**Lrrc59 (Leucine-rich repeat-containing protein 59) in Mus musculus [Q922Q8] (entries 1 to 276 of 553)**

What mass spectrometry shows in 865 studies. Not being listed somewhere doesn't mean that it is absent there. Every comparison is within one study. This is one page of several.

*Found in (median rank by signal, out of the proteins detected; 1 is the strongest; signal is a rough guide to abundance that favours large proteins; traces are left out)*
  hepatoma cells [rank 87 of 8600 (1 study)]
  small intestine epithelium [rank 64 of 4200 (2 studies, 33 to 96)]
  3T3-L1 adipocytes [rank 54 of 3000 (1 study)]
  MEF cells [rank 71 of 5100 (1 study)]
  colon epithelium (Mus musculus with Citrobacter rodentium) [rank 100 of 6300 (1 study)]
  intestinal crypt (Paneth cell-enriched) [rank 47 of 1000 (1 study)]
  tenocytes [rank 120 of 6200 (1 study)]
  Pfa1 cells [rank 98 of 4100 (1 study)]
  Neuro-2a cells [rank 120 of 5200 (4 studies, 49 to 160)]
  macrophages [rank 130 of 5500 (2 studies, 91 to 160)]
  intestinal epithelial cells [rank 160 of 7300 (1 study)]
  MIN6 cells [rank 140 of 5600 (2 studies, 95 to 190)]
  MPC3 cells [rank 98 of 2500 (1 study)]
  colon epithelial cells [rank 140 of 4700 (5 studies, 120 to 300)]
  pancreatic cancer cells [rank 170 of 7100 (1 study)]
  KP-1 cells [rank 120 of 3600 (1 study)]
  intestinal villus [rank 66 of 1000 (1 study)]
  primary myoblasts [rank 150 of 5000 (2 studies)]
  calvarial osteoblasts [rank 150 of 4800 (1 study)]
  primary hepatocytes [rank 160 of 4900 (2 studies, 65 to 250)]
  Hepa 1-6 cells [rank 180 of 6100 (2 studies)]
  Paneth cells (Mus musculus with Salmonella enterica) [rank 160 of 4600 (1 study)]
  KPK cells [rank 140 of 3700 (1 study)]
  liver-recruited macrophages [rank 160 of 4600 (1 study)]
  Paneth cells [rank 160 of 4600 (1 study)]
  AML12 cells [rank 160 of 4100 (3 studies, 97 to 290)]
  pancreas [rank 110 of 1800 (6 studies, 66 to 480)]
  J774A.1 cells [rank 210 of 5900 (1 study)]
  dorsal root ganglion [rank 240 of 7900 (3 studies, 180 to 330)]
  pericytes [rank 200 of 5000 (1 study)]
  Pfa1 embryonic fibroblasts [rank 120 of 1900 (1 study)]
  IMG microglial cells [rank 250 of 7700 (2 studies, 170 to 340)]
  bEnd.3 cells [rank 210 of 5300 (2 studies, 170 to 260)]
  intestine [rank 230 of 6000 (4 studies, 140 to 350)]
  Hoxb8 progenitor cells [rank 210 of 4800 (1 study)]
  embryonic fibroblasts [rank 210 of 4800 (26 studies, middle half 140 to 350)]
  mast cells [rank 250 of 6600 (1 study)]
  gonadal white adipocytes [rank 280 of 7600 (1 study)]
  forebrain excitatory neurons [rank 220 of 4700 (1 study)]
  intestinal organoids [rank 220 of 4600 (3 studies, 170 to 330)]
  BMA3.1A7 cells [rank 240 of 5500 (1 study)]
  lung fibroblasts [rank 270 of 7100 (1 study)]
  C2C12 myotubes [rank 200 of 3700 (4 studies, 160 to 590)]
  pancreatic islets [rank 240 of 5500 (7 studies, 130 to 520)]
  bone marrow-derived dendritic cells (Mus musculus with Murine coronavirus) [rank 170 of 2600 (1 study)]
  intestinal crypts [rank 210 of 3800 (2 studies, 49 to 370)]
  renal proximal tubule cells [rank 150 of 2000 (1 study)]
  Hoxb8-derived macrophages [rank 250 of 5100 (2 studies, 170 to 320)]
  lymph node fibroblastic reticular cells [rank 180 of 2800 (1 study)]
  B16-F10 cells [rank 300 of 7400 (1 study)]
  fibroblasts [rank 280 of 6400 (2 studies, 170 to 400)]
  cultured microglia [rank 300 of 7000 (1 study)]
  gastruloids [rank 250 of 5000 (1 study)]
  Y1 cells [rank 210 of 3400 (1 study)]
  CLU177 cells [rank 230 of 4100 (1 study)]
  jejunum [rank 250 of 4500 (4 studies, 200 to 700)]
  C2C12 cells [rank 290 of 6100 (2 studies, 230 to 350)]
  embryonic cerebral cortex [rank 300 of 6200 (2 studies, 180 to 420)]
  hepatocytes [rank 280 of 5300 (4 studies, 82 to 500)]
  hippocampal neurons [rank 330 of 7300 (2 studies, 150 to 510)]
  NIH-3T3 cells [rank 270 of 4600 (8 studies, middle half 190 to 330)]
  sublingual gland [rank 260 of 3900 (1 study)]
  peritoneal macrophages [rank 340 of 6800 (1 study)]
  fetal liver HSPCs [rank 260 of 3800 (1 study)]
  embryonic stem cells [rank 300 of 4900 (26 studies, middle half 260 to 420)]
  submandibular gland [rank 260 of 3900 (1 study)]
  CGR8 cells [rank 330 of 6000 (1 study)]
  pluripotent stem cells [rank 360 of 7000 (1 study)]
  lineage-negative bone marrow cells [rank 270 of 4000 (1 study)]
  small cell lung cancer cells [rank 330 of 5700 (1 study)]
  granulosa cells [rank 250 of 3200 (1 study)]
  NCU10K cells [rank 270 of 3600 (1 study)]
  spinal cord macrophages [rank 410 of 8400 (1 study)]
  cytotoxic T cells [rank 360 of 6600 (5 studies, 250 to 400)]
  RAW264.7 cells [rank 320 of 4900 (5 studies, 220 to 450)]
  cardiac outflow tract [rank 360 of 6200 (1 study)]
  blastocyst [rank 300 of 4200 (5 studies, 210 to 330)]
  neural stem cells [rank 290 of 3600 (4 studies, 220 to 780)]
  small intestine [rank 380 of 6000 (2 studies, 360 to 400)]
  lung adenocarcinoma cells [rank 360 of 5500 (1 study)]
  Ba/F3 cells [rank 350 of 4900 (3 studies, 260 to 520)]
  gastric epithelial cells [rank 330 of 4400 (1 study)]
  skin fibroblasts [rank 370 of 5400 (1 study)]
  hematopoietic progenitor cells [rank 410 of 6600 (1 study)]
  pulmonary artery smooth muscle cells [rank 240 of 2200 (1 study)]
  liver sinusoidal endothelial cells [rank 410 of 6500 (1 study)]
  preosteoclasts [rank 390 of 5600 (1 study)]
  blood progenitor cells [rank 480 of 8300 (1 study)]
  bone marrow-derived macrophages [rank 310 of 3600 (13 studies, middle half 230 to 360)]
  femur [rank 420 of 6200 (1 study)]
  MutuDC cells [rank 420 of 6400 (1 study)]
  immortalized bone marrow-derived macrophages [rank 350 of 4300 (4 studies, 280 to 540)]
  Hoxb8-derived neutrophils [rank 330 of 3900 (1 study)]
  retinal progenitor cells [rank 370 of 4700 (1 study)]
  proximal colon [rank 420 of 5900 (1 study)]
  colon [rank 320 of 3300 (12 studies, middle half 290 to 390)]
  bone marrow-derived dendritic cells [rank 300 of 2900 (2 studies, 190 to 410)]
  AML cells [rank 420 of 5600 (1 study)]
  primary neurons [rank 400 of 5000 (2 studies, 340 to 460)]
  BV-2 cells [rank 440 of 6000 (5 studies, 250 to 680)]
  osteoclasts [rank 330 of 3400 (1 study)]
  forearm bone [rank 460 of 6400 (1 study)]
  LM3 cells [rank 440 of 5800 (1 study)]
  inhibitory forebrain neurons [rank 350 of 3800 (1 study)]
  head [rank 440 of 5800 (1 study)]
  thymus [rank 520 of 7800 (3 studies, 310 to 890)]
  spinal cord stem cell cultures [rank 410 of 4900 (1 study)]
  neural progenitor cells [rank 370 of 4000 (2 studies, 240 to 500)]
  splenic red pulp macrophages [rank 480 of 6400 (1 study)]
  pelvis [rank 470 of 6100 (1 study)]
  GT1-7 cells [rank 370 of 3700 (1 study)]
  leukemia stem cells [rank 490 of 6100 (2 studies, 360 to 620)]
  late 2-cell embryo [rank 450 of 5200 (2 studies, 420 to 480)]
  cortical neurons [rank 440 of 4900 (9 studies, middle half 290 to 500)]
  tendon [rank 350 of 3000 (2 studies, 230 to 470)]
  cortical cultures (Mus musculus with Human alphaherpesvirus 1) [rank 410 of 4100 (1 study)]
  cardiac endothelial cells [rank 300 of 2100 (1 study)]
  prostate [rank 360 of 3100 (2 studies, 270 to 460)]
  cortical projection neurons [rank 250 of 1400 (1 study)]
  lacrimal gland [rank 260 of 1500 (1 study)]
  bone marrow-derived macrophages (Mus musculus with Mycobacterium avium) [rank 310 of 2100 (1 study)]
  aortic root [rank 330 of 2400 (1 study)]
  late 1-cell embryo [rank 490 of 5200 (2 studies, 450 to 520)]
  embryo [rank 500 of 5400 (2 studies, 370 to 620)]
  cortical cultures [rank 350 of 2700 (2 studies, 220 to 480)]
  RIL-175 cells [rank 300 of 1900 (1 study)]
  CT26 cells [rank 310 of 2100 (1 study)]
  MII oocytes [rank 500 of 5200 (3 studies, 400 to 520)]
  stomach [rank 600 of 7700 (3 studies, 450 to 700)]
  preCFU-E bone marrow progenitors [rank 460 of 4400 (1 study)]
  large intestine [rank 600 of 7300 (1 study)]
  liver [rank 470 of 4500 (97 studies, middle half 360 to 590)]
  podocytes [rank 520 of 5500 (2 studies, 240 to 800)]
  CD8+ T cells [rank 570 of 6500 (14 studies, middle half 390 to 1100)]
  adipose tissue [rank 570 of 6500 (1 study)]
  liver endothelial cells [rank 460 of 4100 (1 study)]
  embryo head [rank 620 of 7400 (1 study)]
  preMegE bone marrow progenitors [rank 480 of 4200 (1 study)]
  muscle satellite cells [rank 380 of 2700 (1 study)]
  neural retina [rank 580 of 6200 (2 studies, 550 to 600)]
  forepaw [rank 430 of 3500 (1 study)]
  lens [rank 410 of 3100 (2 studies, 390 to 430)]
  distal colon [rank 580 of 6000 (1 study)]
  alveolar macrophages [rank 480 of 4000 (1 study)]
  activated B cells [rank 670 of 7800 (2 studies, 660 to 680)]
  ovary [rank 630 of 6900 (2 studies, 590 to 670)]
  paw skin [rank 640 of 6900 (2 studies, 500 to 790)]
  colon enterocytes [rank 300 of 1500 (1 study)]
  bone marrow monocytes [rank 500 of 4100 (1 study)]
  astrocytes [rank 650 of 6800 (2 studies, 100 to 1200)]
  kidney glomerulus [rank 740 of 8800 (1 study)]
  T-cell blasts [rank 510 of 4100 (1 study)]
  mixed forebrain culture [rank 460 of 3300 (1 study)]
  intestinal dendritic cells [rank 190 of 580 (1 study)]
  activated T cells [rank 390 of 2300 (1 study)]
  tail tendon [rank 400 of 2300 (1 study)]
  RAW264.7 cells (Mus musculus with Streptococcus suis) [rank 440 of 2800 (1 study)]
  cortical neurons (Mus musculus with West Nile virus) [rank 590 of 4800 (1 study)]
  cecum [rank 550 of 4200 (1 study)]
  microglia [rank 630 of 5600 (10 studies, middle half 550 to 720)]
  anterior presomitic mesoderm [rank 740 of 7500 (1 study)]
  bone marrow [rank 440 of 2600 (5 studies, 330 to 600)]
  colon absorptive progenitor cells [rank 350 of 1600 (1 study)]
  marginal zone B cells [rank 600 of 4900 (1 study)]
  somites [rank 750 of 7500 (1 study)]
  splenic marginal zone B cells [rank 610 of 4900 (1 study)]
  periodontal ligament [rank 190 of 500 (1 study)]
  spinal cord neural stem cells [rank 650 of 5400 (1 study)]
  LSK hematopoietic stem and progenitor cells [rank 350 of 1500 (1 study)]
  bone marrow pro/pre-B cells [rank 570 of 4200 (1 study)]
  TtT/GF cells [rank 390 of 2000 (1 study)]
  hematopoietic stem cells [rank 630 of 5100 (2 studies, 500 to 760)]
  spleen [rank 690 of 6100 (13 studies, middle half 460 to 880)]
  round spermatids [rank 700 of 6100 (2 studies, 640 to 760)]
  gonadal adipose tissue [rank 720 of 6400 (1 study)]
  hippocampal CA pyramidal cell layer [rank 550 of 3800 (1 study)]
  lung endothelial cells [rank 270 of 900 (1 study)]
  lung tumor [rank 650 of 5000 (2 studies, 580 to 720)]
  peritoneal exudate cells [rank 640 of 4700 (1 study)]
  trachea [rank 330 of 1300 (1 study)]
  immortalized macrophages [rank 540 of 3400 (2 studies, 410 to 680)]
  back skin [rank 560 of 3600 (1 study)]
  spleen B cells [rank 720 of 5900 (2 studies, 700 to 750)]
  mIMCD-3 cells [rank 680 of 5100 (2 studies, 390 to 960)]
  germinal vesicle oocytes [rank 590 of 3800 (2 studies, 520 to 650)]
  lymph node T cells [rank 810 of 7000 (1 study)]
  epididymal white adipose tissue [rank 690 of 4800 (5 studies, 310 to 1200)]
  cecal submucosal edema [rank 450 of 2100 (1 study)]
  neuroblastoma tumor [rank 910 of 8200 (2 studies, 380 to 1400)]
  colon secretory progenitor cells [rank 340 of 1100 (1 study)]
  lung tumor-derived cells [rank 430 of 1800 (1 study)]
  ileum (Mus musculus with Schistosoma mansoni) [rank 330 of 1100 (1 study)]
  posterior presomitic mesoderm [rank 880 of 7400 (1 study)]
  heart endothelial cells [rank 290 of 820 (1 study)]
  glomeruli [rank 1000 of 9700 (1 study)]
  γδT17 cells [rank 810 of 6100 (1 study)]
  spermatogonia [rank 800 of 5900 (2 studies, 670 to 930)]
  subcutaneous white adipose tissue [rank 810 of 6100 (3 studies, 800 to 970)]
  spermatocytes [rank 870 of 7000 (1 study)]
  thoracic aorta [rank 930 of 7900 (1 study)]
  activated splenocytes [rank 750 of 5000 (1 study)]
  LLC cells [rank 780 of 5500 (1 study)]
  1-cell embryo [rank 480 of 2000 (2 studies, 440 to 520)]
  4-cell embryo [rank 490 of 2000 (3 studies, 460 to 520)]
  activated CD4+ T cells [rank 740 of 4600 (2 studies)]
  muscle stem cells [rank 830 of 5900 (2 studies, 220 to 1400)]
  colon crypt stem cells [rank 440 of 1600 (1 study)]
  kidney medullary cells [rank 720 of 4200 (1 study)]
  cancer-associated fibroblasts [rank 820 of 5500 (1 study)]
  ileum [rank 440 of 1600 (3 studies, 280 to 940)]
  dentate gyrus granule cell layer [rank 680 of 3700 (1 study)]
  colon (Mus musculus with Citrobacter rodentium) [rank 760 of 4700 (1 study)]
  reprogrammed hepatocytes [rank 690 of 3800 (1 study)]
  pancreatic epithelial cells [rank 820 of 5400 (1 study)]
  bone marrow neutrophils [rank 700 of 3700 (4 studies, 240 to 1200)]
  oocytes and preimplantation embryos [rank 580 of 2600 (1 study)]
  dentate gyrus [rank 790 of 4700 (1 study)]
  natural killer cells [rank 770 of 4600 (2 studies, 360 to 1200)]
  8-cell embryo [rank 560 of 2400 (3 studies, 470 to 560)]
  reticulocytes [rank 510 of 2000 (1 study)]
  T cells [rank 820 of 5100 (4 studies, 340 to 1000)]
  morula [rank 570 of 2400 (4 studies, 440 to 1600)]
  monocytic MDSCs [rank 500 of 1900 (1 study)]
  brain endothelial cells [rank 720 of 3700 (6 studies, 310 to 1300)]
  retina [rank 660 of 3100 (15 studies, middle half 630 to 780)]
  skin [rank 620 of 2600 (4 studies, 320 to 970)]
  blood myeloid cells [rank 940 of 6000 (1 study)]
  metaphase II oocytes [rank 490 of 1600 (1 study)]
  induced regulatory T cells [rank 740 of 3800 (1 study)]
  intestinal smooth muscle [rank 380 of 960 (1 study)]
  pancreatic cancer organoids [rank 880 of 5100 (1 study)]
  lung [rank 870 of 5000 (21 studies, middle half 580 to 1200)]
  2-cell embryo [rank 530 of 1800 (2 studies, 510 to 560)]
  superior mesenteric artery [rank 610 of 2400 (1 study)]
  suprachiasmatic nucleus [rank 490 of 1500 (1 study)]
  brown adipose tissue [rank 800 of 3800 (12 studies, middle half 640 to 940)]
  B16 cells [rank 970 of 5600 (1 study)]
  glomerular endothelial cells [rank 830 of 4000 (1 study)]
  calvaria [rank 890 of 4600 (1 study)]
  cortical thymic epithelial cells [rank 730 of 2900 (1 study)]
  visceral adipose tissue [rank 1100 of 6300 (2 studies, 460 to 1700)]
  alveolar type 2 cells [rank 830 of 3700 (1 study)]
  right atrium [rank 1000 of 5500 (2 studies, 670 to 1400)]
  sperm [rank 900 of 4200 (3 studies, 870 to 1100)]
  sciatic nerve [rank 1100 of 6400 (5 studies, 610 to 1900)]
  glomerulus [rank 910 of 4200 (5 studies, 390 to 1200)]
  lung neutrophils [rank 890 of 4000 (2 studies, 600 to 1200)]
  hepatocellular carcinoma tumor [rank 470 of 1100 (1 study)]
  kidney [rank 1000 of 5100 (26 studies, middle half 860 to 1300)]
  CD4+ T cells [rank 1200 of 6600 (8 studies, middle half 890 to 1700)]
  blood basophils [rank 870 of 3700 (1 study)]
  testis [rank 1000 of 4800 (10 studies, middle half 670 to 1200)]
  B cells [rank 1100 of 6000 (3 studies, 620 to 2500)]
  cornea [rank 490 of 1100 (1 study)]
  colonic mucus [rank 570 of 1500 (1 study)]
  left atrium [rank 1100 of 5300 (2 studies, 770 to 1400)]
  ML-1 cells [rank 1200 of 7000 (1 study)]
  thalamus [rank 1400 of 8800 (1 study)]
  diaphragm [rank 1200 of 6100 (1 study)]
  Hoxb8-FL cells [rank 770 of 2600 (1 study)]
  EpH4 cells [rank 640 of 1800 (1 study)]
  hippocampal slice culture [rank 640 of 1800 (1 study)]
  cortico-hippocampal neurons [rank 940 of 3800 (1 study)]
  full-grown oocytes [rank 860 of 3200 (2 studies, 380 to 1400)]
  cerebral microvessels [rank 740 of 2300 (1 study)]
  peritoneal mast cells [rank 1100 of 4700 (1 study)]
  pre-B cells [rank 850 of 3000 (2 studies, 490 to 1200)]
  neocortex [rank 1100 of 5100 (1 study)]
  cortical astrocytes [rank 970 of 3900 (2 studies, 420 to 1500)]
  skeletal muscle endothelial cells [rank 450 of 810 (1 study)]
  aorta [rank 950 of 3600 (5 studies, 710 to 1300)]
  Th2 cells [rank 1400 of 7200 (2 studies, 1200 to 1500)]
  kidney tubules [rank 1300 of 6100 (2 studies, 1200 to 1300)]
  mesangial cells [rank 970 of 3500 (1 study)]
  oocytes [rank 740 of 2000 (9 studies, middle half 550 to 850)]
  prefrontal cortex [rank 1200 of 5600 (4 studies, 1100 to 2000)]